== rpl5 – Large ribosomal subunit protein uL5 in Methanococcus maripaludis ==

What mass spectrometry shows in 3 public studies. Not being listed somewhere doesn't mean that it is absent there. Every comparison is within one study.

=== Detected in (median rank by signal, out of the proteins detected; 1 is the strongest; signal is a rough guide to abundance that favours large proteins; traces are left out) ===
• cultured cells (Methanococcus maripaludis with Desulfovibrio vulgaris) | rank 170 of 3000 (1 study)
• cultured cells | rank 96 of 730 (3 studies, 39 to 130)

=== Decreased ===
• syntrophic coculture of Methanococcus maripaludis and Desulfovibrio vulgaris | HR2 coculture sample 300 vs ancestral coculture | 2.2x (n=5)
• syntrophic coculture of Methanococcus maripaludis and Desulfovibrio vulgaris | HR2 coculture sample 1000 vs ancestral coculture | 3x (n=5)